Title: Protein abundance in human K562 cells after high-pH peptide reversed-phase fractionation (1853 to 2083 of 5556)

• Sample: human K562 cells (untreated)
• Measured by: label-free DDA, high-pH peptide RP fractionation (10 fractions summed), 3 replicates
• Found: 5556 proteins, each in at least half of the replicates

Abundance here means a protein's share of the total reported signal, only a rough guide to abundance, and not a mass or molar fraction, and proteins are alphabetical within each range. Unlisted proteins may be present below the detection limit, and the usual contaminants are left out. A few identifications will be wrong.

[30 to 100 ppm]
{"symbol": "AASDHPPT", "protein id": "Q9NRN7", "description": "L-aminoadipate-semialdehyde dehydrogenase-phosphopantetheinyl transferase"}
{"symbol": "ABT1", "protein id": "Q9ULW3", "description": "Activator of basal transcription 1"}
{"symbol": "ACAP2", "protein id": "Q15057", "description": "Arf-GAP with coiled-coil, ANK repeat and PH domain-containing protein 2"}
{"symbol": "ACBD6", "protein id": "Q9BR61", "description": "Acyl-CoA-binding domain-containing protein 6"}
{"symbol": "ACOT9", "protein id": "Q9Y305", "description": "Acyl-coenzyme A thioesterase 9, mitochondrial"}
{"symbol": "ADI1", "protein id": "Q9BV57", "description": "Acireductone dioxygenase"}
{"symbol": "AGO2", "protein id": "Q9UKV8", "description": "Protein argonaute-2"}
{"symbol": "AK1", "protein id": "P00568", "description": "Adenylate kinase isoenzyme 1"}
{"symbol": "AKAP1", "protein id": "Q92667", "description": "A-kinase anchor protein 1, mitochondrial"}
{"symbol": "AKAP8L", "protein id": "Q9ULX6", "description": "A-kinase anchor protein 8-like"}
{"symbol": "ANAPC2", "protein id": "Q9UJX6", "description": "Anaphase-promoting complex subunit 2"}
{"symbol": "ANAPC4", "protein id": "Q9UJX5", "description": "Anaphase-promoting complex subunit 4"}
{"symbol": "ARFGAP2", "protein id": "Q8N6H7", "description": "ADP-ribosylation factor GTPase-activating protein 2"}
{"symbol": "ARHGDIB", "protein id": "P52566", "description": "Rho GDP-dissociation inhibitor 2"}
{"symbol": "ARL1", "protein id": "P40616", "description": "ADP-ribosylation factor-like protein 1"}
{"symbol": "ARMC6", "protein id": "Q6NXE6", "description": "Armadillo repeat-containing protein 6"}
{"symbol": "ATM", "protein id": "Q13315", "description": "Serine-protein kinase ATM"}
{"symbol": "ATP1B3", "protein id": "P54709", "description": "Sodium/potassium-transporting ATPase subunit beta-3"}
{"symbol": "ATP2B1", "protein id": "P20020", "description": "Plasma membrane calcium-transporting ATPase 1"}
{"symbol": "ATP6V1E1", "protein id": "P36543", "description": "V-type proton ATPase subunit E 1"}
{"symbol": "BCAS2", "protein id": "O75934", "description": "Pre-mRNA-splicing factor SPF27"}
{"symbol": "BCL2L13", "protein id": "Q9BXK5", "description": "Bcl-2-like protein 13"}
{"symbol": "CA8", "protein id": "P35219", "description": "Carbonic anhydrase-related protein"}
{"symbol": "CARM1", "protein id": "Q86X55", "description": "Histone-arginine methyltransferase CARM1"}
{"symbol": "CARS2", "protein id": "Q9HA77", "description": "Probable cysteine--tRNA ligase, mitochondrial"}
{"symbol": "CASP3", "protein id": "P42574", "description": "Caspase-3"}
{"symbol": "CASP6", "protein id": "P55212", "description": "Caspase-6"}
{"symbol": "CBR1", "protein id": "P16152", "description": "Carbonyl reductase [NADPH] 1"}
{"symbol": "CBX1", "protein id": "P83916", "description": "Chromobox protein homolog 1"}
{"symbol": "CDC27", "protein id": "P30260", "description": "Cell division cycle protein 27 homolog"}
{"symbol": "CDC34", "protein id": "P49427", "description": "Ubiquitin-conjugating enzyme E2 R1"}
{"symbol": "CDC42BPB", "protein id": "Q9Y5S2", "description": "Serine/threonine-protein kinase MRCK beta"}
{"symbol": "CDCA8", "protein id": "Q53HL2", "description": "Borealin"}
{"symbol": "CHCHD4", "protein id": "Q8N4Q1", "description": "Mitochondrial intermembrane space import and assembly protein 40"}
{"symbol": "CHMP7", "protein id": "Q8WUX9", "description": "Charged multivesicular body protein 7"}
{"symbol": "CLIP1", "protein id": "P30622", "description": "CAP-Gly domain-containing linker protein 1"}
{"symbol": "COG6", "protein id": "Q9Y2V7", "description": "Conserved oligomeric Golgi complex subunit 6"}
{"symbol": "CPT1A", "protein id": "P50416", "description": "Carnitine O-palmitoyltransferase 1, liver isoform"}
{"symbol": "CTBP1", "protein id": "Q13363", "description": "C-terminal-binding protein 1"}
{"symbol": "CUL2", "protein id": "Q13617", "description": "Cullin-2"}
{"symbol": "CWC27", "protein id": "Q6UX04", "description": "Spliceosome-associated protein CWC27 homolog"}
{"symbol": "CYB5R3", "protein id": "P00387", "description": "NADH-cytochrome b5 reductase 3"}
{"symbol": "DCK", "protein id": "P27707", "description": "Deoxycytidine kinase"}
{"symbol": "DDX10", "protein id": "Q13206", "description": "Probable ATP-dependent RNA helicase DDX10"}
{"symbol": "DDX41", "protein id": "Q9UJV9", "description": "Probable ATP-dependent RNA helicase DDX41"}
{"symbol": "DDX51", "protein id": "Q8N8A6", "description": "ATP-dependent RNA helicase DDX51"}
{"symbol": "DENR", "protein id": "O43583", "description": "Density-regulated protein"}
{"symbol": "DIMT1", "protein id": "Q9UNQ2", "description": "Dimethyladenosine transferase"}
{"symbol": "DUS1L", "protein id": "Q6P1R4", "description": "tRNA-dihydrouridine(16/17) synthase [NAD(P)(+)]-like"}
{"symbol": "EIF2D", "protein id": "P41214", "description": "Eukaryotic translation initiation factor 2D"}
{"symbol": "EMC2", "protein id": "Q15006", "description": "ER membrane protein complex subunit 2"}
{"symbol": "EMD", "protein id": "P50402", "description": "Emerin"}
{"symbol": "EML3", "protein id": "Q32P44", "description": "Echinoderm microtubule-associated protein-like 3"}
{"symbol": "EML4", "protein id": "Q9HC35", "description": "Echinoderm microtubule-associated protein-like 4"}
{"symbol": "ETFDH", "protein id": "Q16134", "description": "Electron transfer flavoprotein-ubiquinone oxidoreductase, mitochondrial"}
{"symbol": "EXOC4", "protein id": "Q96A65", "description": "Exocyst complex component 4"}
{"symbol": "FADD", "protein id": "Q13158", "description": "FAS-associated death domain protein"}
{"symbol": "FAM136A", "protein id": "Q96C01", "description": "Protein FAM136A"}
{"symbol": "FAM162A", "protein id": "Q96A26", "description": "Protein FAM162A"}
{"symbol": "FAM98B", "protein id": "Q52LJ0", "description": "Protein FAM98B"}
{"symbol": "FBXO7", "protein id": "Q9Y3I1", "description": "F-box only protein 7"}
{"symbol": "FDFT1", "protein id": "P37268", "description": "Squalene synthase"}
{"symbol": "GABARAPL2", "protein id": "P60520", "description": "Gamma-aminobutyric acid receptor-associated protein-like 2"}
{"symbol": "GABPA", "protein id": "Q06546", "description": "GA-binding protein alpha chain"}
{"symbol": "GALM", "protein id": "Q96C23", "description": "Galactose mutarotase"}
{"symbol": "GBF1", "protein id": "Q92538", "description": "Golgi-specific brefeldin A-resistance guanine nucleotide exchange factor 1"}
{"symbol": "GDI1", "protein id": "P31150", "description": "Rab GDP dissociation inhibitor alpha"}
{"symbol": "GFUS", "protein id": "Q13630", "description": "GDP-L-fucose synthase"}
{"symbol": "GLB1", "protein id": "P16278", "description": "Beta-galactosidase"}
{"symbol": "GLYR1", "protein id": "Q49A26", "description": "Cytokine-like nuclear factor N-PAC"}
{"symbol": "GOLGA4", "protein id": "Q13439", "description": "Golgin subfamily A member 4"}
{"symbol": "GOPC", "protein id": "Q9HD26", "description": "Golgi-associated PDZ and coiled-coil motif-containing protein"}
{"symbol": "GRK2", "protein id": "P25098", "description": "Beta-adrenergic receptor kinase 1"}
{"symbol": "GTF2F2", "protein id": "P13984", "description": "General transcription factor IIF subunit 2"}
{"symbol": "GTF3C3", "protein id": "Q9Y5Q9", "description": "General transcription factor 3C polypeptide 3"}
{"symbol": "HBQ1", "protein id": "P09105", "description": "Hemoglobin subunit theta-1"}
{"symbol": "HCCS", "protein id": "P53701", "description": "Holocytochrome c-type synthase"}
{"symbol": "HLTF", "protein id": "Q14527", "description": "Helicase-like transcription factor"}
{"symbol": "HMGB3", "protein id": "O15347", "description": "High mobility group protein B3"}
{"symbol": "HNRNPH2", "protein id": "P55795", "description": "Heterogeneous nuclear ribonucleoprotein H2"}
{"symbol": "IFI35", "protein id": "P80217", "description": "Interferon-induced 35 kDa protein"}
{"symbol": "IRF2BP1", "protein id": "Q8IU81", "description": "Interferon regulatory factor 2-binding protein 1"}
{"symbol": "IRF2BP2", "protein id": "Q7Z5L9", "description": "Interferon regulatory factor 2-binding protein 2"}
{"symbol": "ISOC1", "protein id": "Q96CN7", "description": "Isochorismatase domain-containing protein 1"}
{"symbol": "ITPA", "protein id": "Q9BY32", "description": "Inosine triphosphate pyrophosphatase"}
{"symbol": "KATNB1", "protein id": "Q9BVA0", "description": "Katanin p80 WD40 repeat-containing subunit B1"}
{"symbol": "KYAT3", "protein id": "Q6YP21", "description": "Kynurenine--oxoglutarate transaminase 3"}
{"symbol": "LAMP1", "protein id": "P11279", "description": "Lysosome-associated membrane glycoprotein 1"}
{"symbol": "LAMTOR1", "protein id": "Q6IAA8", "description": "Ragulator complex protein LAMTOR1"}
{"symbol": "LMAN2", "protein id": "Q12907", "description": "Vesicular integral-membrane protein VIP36"}
{"symbol": "LUC7L", "protein id": "Q9NQ29", "description": "Putative RNA-binding protein Luc7-like 1"}
{"symbol": "LYRM7", "protein id": "Q5U5X0", "description": "Complex III assembly factor LYRM7"}
{"symbol": "MAEA", "protein id": "Q7L5Y9", "description": "E3 ubiquitin-protein transferase MAEA"}
{"symbol": "MAP1S", "protein id": "Q66K74", "description": "Microtubule-associated protein 1S"}
{"symbol": "MAPK12", "protein id": "P53778", "description": "Mitogen-activated protein kinase 12"}
{"symbol": "MED15", "protein id": "Q96RN5", "description": "Mediator of RNA polymerase II transcription subunit 15"}
{"symbol": "MED17", "protein id": "Q9NVC6", "description": "Mediator of RNA polymerase II transcription subunit 17"}
{"symbol": "MEMO1", "protein id": "Q9Y316", "description": "Protein MEMO1"}
{"symbol": "MESD", "protein id": "Q14696", "description": "LRP chaperone MESD"}
{"symbol": "METTL13", "protein id": "Q8N6R0", "description": "eEF1A lysine and N-terminal methyltransferase"}
{"symbol": "MIA3", "protein id": "Q5JRA6", "description": "Transport and Golgi organization protein 1 homolog"}
{"symbol": "MLH1", "protein id": "P40692", "description": "DNA mismatch repair protein Mlh1"}
{"symbol": "MORF4L1", "protein id": "Q9UBU8", "description": "Mortality factor 4-like protein 1"}
{"symbol": "MPG", "protein id": "P29372", "description": "DNA-3-methyladenine glycosylase"}
{"symbol": "MRPL11", "protein id": "Q9Y3B7", "description": "Large ribosomal subunit protein uL11m"}
{"symbol": "MRPL24", "protein id": "Q96A35", "description": "Large ribosomal subunit protein uL24m"}
{"symbol": "MRPL37", "protein id": "Q9BZE1", "description": "Large ribosomal subunit protein mL37"}
{"symbol": "MRPL38", "protein id": "Q96DV4", "description": "Large ribosomal subunit protein mL38"}
{"symbol": "MRPL39", "protein id": "Q9NYK5", "description": "Large ribosomal subunit protein mL39"}
{"symbol": "MRPS18B", "protein id": "Q9Y676", "description": "Small ribosomal subunit protein mS40"}
{"symbol": "MRPS23", "protein id": "Q9Y3D9", "description": "Small ribosomal subunit protein mS23"}
{"symbol": "MRPS5", "protein id": "P82675", "description": "Small ribosomal subunit protein uS5m"}
{"symbol": "MT-CO2", "protein id": "P00403", "description": "Cytochrome c oxidase subunit 2"}
{"symbol": "MTR", "protein id": "Q99707", "description": "Methionine synthase"}
{"symbol": "MVD", "protein id": "P53602", "description": "Diphosphomevalonate decarboxylase"}
{"symbol": "MYDGF", "protein id": "Q969H8", "description": "Myeloid-derived growth factor"}
{"symbol": "MYO1C", "protein id": "O00159", "description": "Unconventional myosin-Ic"}
{"symbol": "NAE1", "protein id": "Q13564", "description": "NEDD8-activating enzyme E1 regulatory subunit"}
{"symbol": "NCDN", "protein id": "Q9UBB6", "description": "Neurochondrin"}
{"symbol": "NDUFA5", "protein id": "Q16718", "description": "NADH dehydrogenase [ubiquinone] 1 alpha subcomplex subunit 5"}
{"symbol": "NDUFA8", "protein id": "P51970", "description": "NADH dehydrogenase [ubiquinone] 1 alpha subcomplex subunit 8"}
{"symbol": "NDUFAF7", "protein id": "Q7L592", "description": "Protein arginine methyltransferase NDUFAF7, mitochondrial"}
{"symbol": "NDUFS4", "protein id": "O43181", "description": "NADH dehydrogenase [ubiquinone] iron-sulfur protein 4, mitochondrial"}
{"symbol": "NELFA", "protein id": "Q9H3P2", "description": "Negative elongation factor A"}
{"symbol": "NELFCD", "protein id": "Q8IXH7", "description": "Negative elongation factor C/D"}
{"symbol": "NFIX", "protein id": "Q14938", "description": "Nuclear factor 1 X-type"}
{"symbol": "NHP2", "protein id": "Q9NX24", "description": "H/ACA ribonucleoprotein complex subunit 2"}
{"symbol": "NIFK", "protein id": "Q9BYG3", "description": "MKI67 FHA domain-interacting nucleolar phosphoprotein"}
{"symbol": "NIP7", "protein id": "Q9Y221", "description": "60S ribosome subunit biogenesis protein NIP7 homolog"}
{"symbol": "NLN", "protein id": "Q9BYT8", "description": "Neurolysin, mitochondrial"}
{"symbol": "NOL8", "protein id": "Q76FK4", "description": "Nucleolar protein 8"}
{"symbol": "NOP53", "protein id": "Q9NZM5", "description": "Ribosome biogenesis protein NOP53"}
{"symbol": "NQO1", "protein id": "P15559", "description": "NAD(P)H dehydrogenase [quinone] 1"}
{"symbol": "NRAS", "protein id": "P01111", "description": "GTPase NRas"}
{"symbol": "NSUN6", "protein id": "Q8TEA1", "description": "tRNA (cytosine(72)-C(5))-methyltransferase NSUN6"}
{"symbol": "NTPCR", "protein id": "Q9BSD7", "description": "Cancer-related nucleoside-triphosphatase"}
{"symbol": "NUCB2", "protein id": "P80303", "description": "Nucleobindin-2"}
{"symbol": "NXF1", "protein id": "Q9UBU9", "description": "Nuclear RNA export factor 1"}
{"symbol": "OGFOD1", "protein id": "Q8N543", "description": "Prolyl 3-hydroxylase OGFOD1"}
{"symbol": "ORC2", "protein id": "Q13416", "description": "Origin recognition complex subunit 2"}
{"symbol": "OTUD6B", "protein id": "Q8N6M0", "description": "Deubiquitinase OTUD6B"}
{"symbol": "OVCA2", "protein id": "Q8WZ82", "description": "Esterase OVCA2"}
{"symbol": "OXCT1", "protein id": "P55809", "description": "Succinyl-CoA:3-ketoacid coenzyme A transferase 1, mitochondrial"}
{"symbol": "PAF1", "protein id": "Q8N7H5", "description": "RNA polymerase II-associated factor 1 homolog"}
{"symbol": "PAFAH1B2", "protein id": "P68402", "description": "Platelet-activating factor acetylhydrolase IB subunit alpha2"}
{"symbol": "PAIP1", "protein id": "Q9H074", "description": "Polyadenylate-binding protein-interacting protein 1"}
{"symbol": "PDXK", "protein id": "O00764", "description": "Pyridoxal kinase"}
{"symbol": "PEX19", "protein id": "P40855", "description": "Peroxisomal biogenesis factor 19"}
{"symbol": "PGAM5", "protein id": "Q96HS1", "description": "Serine/threonine-protein phosphatase PGAM5, mitochondrial"}
{"symbol": "PGRMC1", "protein id": "O00264", "description": "Membrane-associated progesterone receptor component 1"}
{"symbol": "PIN4", "protein id": "Q9Y237", "description": "Peptidyl-prolyl cis-trans isomerase NIMA-interacting 4"}
{"symbol": "PLOD1", "protein id": "Q02809", "description": "Procollagen-lysine,2-oxoglutarate 5-dioxygenase 1"}
{"symbol": "POLA2", "protein id": "Q14181", "description": "DNA polymerase alpha subunit B"}
{"symbol": "POLR1B", "protein id": "Q9H9Y6", "description": "DNA-directed RNA polymerase I subunit RPA2"}
{"symbol": "POMP", "protein id": "Q9Y244", "description": "Proteasome maturation protein"}
{"symbol": "PPP1R14B", "protein id": "Q96C90", "description": "Protein phosphatase 1 regulatory subunit 14B"}
{"symbol": "PPP1R18", "protein id": "Q6NYC8", "description": "Phostensin"}
{"symbol": "PPP4R2", "protein id": "Q9NY27", "description": "Serine/threonine-protein phosphatase 4 regulatory subunit 2"}
{"symbol": "PPP4R3A", "protein id": "Q6IN85", "description": "Serine/threonine-protein phosphatase 4 regulatory subunit 3A"}
{"symbol": "PREPL", "protein id": "Q4J6C6", "description": "Prolyl endopeptidase-like"}
{"symbol": "PRMT3", "protein id": "O60678", "description": "Protein arginine N-methyltransferase 3"}
{"symbol": "PSMD9", "protein id": "O00233", "description": "26S proteasome non-ATPase regulatory subunit 9"}
{"symbol": "PTER", "protein id": "Q96BW5", "description": "N-acetyltaurine hydrolase"}
{"symbol": "PTMS", "protein id": "P20962", "description": "Parathymosin"}
{"symbol": "PTPA", "protein id": "Q15257", "description": "Serine/threonine-protein phosphatase 2A activator"}
{"symbol": "PYGB", "protein id": "P11216", "description": "Glycogen phosphorylase, brain form"}
{"symbol": "RAB11FIP1", "protein id": "Q6WKZ4", "description": "Rab11 family-interacting protein 1"}
{"symbol": "RAC1", "protein id": "P63000", "description": "Ras-related C3 botulinum toxin substrate 1"}
{"symbol": "RAD18", "protein id": "Q9NS91", "description": "E3 ubiquitin-protein ligase RAD18"}
{"symbol": "RAP1GDS1", "protein id": "P52306", "description": "Rap1 GTPase-GDP dissociation stimulator 1"}
{"symbol": "RAP2B", "protein id": "P61225", "description": "Ras-related protein Rap-2b"}
{"symbol": "RBBP6", "protein id": "Q7Z6E9", "description": "E3 ubiquitin-protein ligase RBBP6"}
{"symbol": "RBM6", "protein id": "P78332", "description": "RNA-binding protein 6"}
{"symbol": "RDX", "protein id": "P35241", "description": "Radixin"}
{"symbol": "RIC8A", "protein id": "Q9NPQ8", "description": "Chaperone Ric-8A"}
{"symbol": "RMDN1", "protein id": "Q96DB5", "description": "Regulator of microtubule dynamics protein 1"}
{"symbol": "RPS6KA1", "protein id": "Q15418", "description": "Ribosomal protein S6 kinase alpha-1"}
{"symbol": "RREB1", "protein id": "Q92766", "description": "Ras-responsive element-binding protein 1"}
{"symbol": "RRP8", "protein id": "O43159", "description": "Ribosomal RNA-processing protein 8"}
{"symbol": "RTF1", "protein id": "Q92541", "description": "RNA polymerase-associated protein RTF1 homolog"}
{"symbol": "SAP18", "protein id": "O00422", "description": "Histone deacetylase complex subunit SAP18"}
{"symbol": "SAR1B", "protein id": "Q9Y6B6", "description": "Small COPII coat GTPase SAR1B"}
{"symbol": "SASS6", "protein id": "Q6UVJ0", "description": "Spindle assembly abnormal protein 6 homolog"}
{"symbol": "SCAMP3", "protein id": "O14828", "description": "Secretory carrier-associated membrane protein 3"}
{"symbol": "SEC23IP", "protein id": "Q9Y6Y8", "description": "SEC23-interacting protein"}
{"symbol": "SEH1L", "protein id": "Q96EE3", "description": "Nucleoporin SEH1"}
{"symbol": "SLC25A11", "protein id": "Q02978", "description": "Mitochondrial 2-oxoglutarate/malate carrier protein"}
{"symbol": "SLC25A12", "protein id": "O75746", "description": "Electrogenic aspartate/glutamate antiporter SLC25A12, mitochondrial"}
{"symbol": "SMARCAD1", "protein id": "Q9H4L7", "description": "SWI/SNF-related matrix-associated actin-dependent regulator of chromatin subfamily A containing DEAD/H box 1"}
{"symbol": "SNRPC", "protein id": "P09234", "description": "U1 small nuclear ribonucleoprotein C"}
{"symbol": "SNX5", "protein id": "Q9Y5X3", "description": "Sorting nexin-5"}
{"symbol": "SPEN", "protein id": "Q96T58", "description": "Msx2-interacting protein"}
{"symbol": "SREK1", "protein id": "Q8WXA9", "description": "Splicing regulatory glutamine/lysine-rich protein 1"}
{"symbol": "SRPRA", "protein id": "P08240", "description": "Signal recognition particle receptor subunit alpha"}
{"symbol": "ST3GAL2", "protein id": "Q16842", "description": "CMP-N-acetylneuraminate-beta-galactosamide-alpha-2,3-sialyltransferase 2"}
{"symbol": "STUB1", "protein id": "Q9UNE7", "description": "E3 ubiquitin-protein ligase CHIP"}
{"symbol": "SUMO2", "protein id": "P61956", "description": "Small ubiquitin-related modifier 2"}
{"symbol": "TARS2", "protein id": "Q9BW92", "description": "Threonine--tRNA ligase, mitochondrial"}
{"symbol": "TCAF1", "protein id": "Q9Y4C2", "description": "TRPM8 channel-associated factor 1"}
{"symbol": "THYN1", "protein id": "Q9P016", "description": "Thymocyte nuclear protein 1"}
{"symbol": "TIMELESS", "protein id": "Q9UNS1", "description": "Protein timeless homolog"}
{"symbol": "TMF1", "protein id": "P82094", "description": "TATA element modulatory factor"}
{"symbol": "TOE1", "protein id": "Q96GM8", "description": "Target of EGR1 protein 1"}
{"symbol": "TP53BP2", "protein id": "Q13625", "description": "Apoptosis-stimulating of p53 protein 2"}
{"symbol": "TPD52L1", "protein id": "Q16890", "description": "Tumor protein D53"}
{"symbol": "TPP1", "protein id": "O14773", "description": "Tripeptidyl-peptidase 1"}
{"symbol": "TRAPPC11", "protein id": "Q7Z392", "description": "Trafficking protein particle complex subunit 11"}
{"symbol": "TRIM33", "protein id": "Q9UPN9", "description": "E3 ubiquitin-protein ligase TRIM33"}
{"symbol": "TTI1", "protein id": "O43156", "description": "TELO2-interacting protein 1 homolog"}
{"symbol": "TUBB3", "protein id": "Q13509", "description": "Tubulin beta-3 chain"}
{"symbol": "TWF1", "protein id": "Q12792", "description": "Twinfilin-1"}
{"symbol": "UBE4A", "protein id": "Q14139", "description": "Ubiquitin conjugation factor E4 A"}
{"symbol": "UBL4A", "protein id": "P11441", "description": "Ubiquitin-like protein 4A"}
{"symbol": "UBQLN4", "protein id": "Q9NRR5", "description": "Ubiquilin-4"}
{"symbol": "UBXN1", "protein id": "Q04323", "description": "UBX domain-containing protein 1"}
{"symbol": "UBXN7", "protein id": "O94888", "description": "UBX domain-containing protein 7"}
{"symbol": "UCHL3", "protein id": "P15374", "description": "Ubiquitin carboxyl-terminal hydrolase isozyme L3"}
{"symbol": "UGDH", "protein id": "O60701", "description": "UDP-glucose 6-dehydrogenase"}
{"symbol": "UGGT1", "protein id": "Q9NYU2", "description": "UDP-glucose:glycoprotein glucosyltransferase 1"}
{"symbol": "USP1", "protein id": "O94782", "description": "Ubiquitin carboxyl-terminal hydrolase 1"}
{"symbol": "UTP25", "protein id": "Q68CQ4", "description": "U3 small nucleolar RNA-associated protein 25 homolog"}
{"symbol": "VAMP8", "protein id": "Q9BV40", "description": "Vesicle-associated membrane protein 8"}
{"symbol": "VBP1", "protein id": "P61758", "description": "Prefoldin subunit 3"}
{"symbol": "VPS33A", "protein id": "Q96AX1", "description": "Vacuolar protein sorting-associated protein 33A"}
{"symbol": "WDHD1", "protein id": "O75717", "description": "WD repeat and HMG-box DNA-binding protein 1"}
{"symbol": "WDR18", "protein id": "Q9BV38", "description": "WD repeat-containing protein 18"}
{"symbol": "XPO4", "protein id": "Q9C0E2", "description": "Exportin-4"}
{"symbol": "ZC3H14", "protein id": "Q6PJT7", "description": "Zinc finger CCCH domain-containing protein 14"}
{"symbol": "ZCCHC8", "protein id": "Q6NZY4", "description": "Zinc finger CCHC domain-containing protein 8"}
{"symbol": "ZNF207", "protein id": "O43670", "description": "BUB3-interacting and GLEBS motif-containing protein ZNF207"}
{"symbol": "ZNHIT2", "protein id": "Q9UHR6", "description": "Zinc finger HIT domain-containing protein 2"}